Title: TCIRG1 – V-type proton ATPase subunit a, Canis lupus

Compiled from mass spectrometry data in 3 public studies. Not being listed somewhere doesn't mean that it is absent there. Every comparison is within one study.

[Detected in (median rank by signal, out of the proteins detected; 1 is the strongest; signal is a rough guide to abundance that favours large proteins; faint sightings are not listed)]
* mammary tumor; #740 of 2000 (1 study)
* endothelial colony-forming cells; #1900 of 7200 (1 study)

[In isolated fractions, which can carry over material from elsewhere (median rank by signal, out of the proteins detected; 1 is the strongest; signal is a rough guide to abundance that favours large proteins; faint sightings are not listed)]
* dog uterine stromal cells, extracellular vesicles; #360 of 2200 (1 study)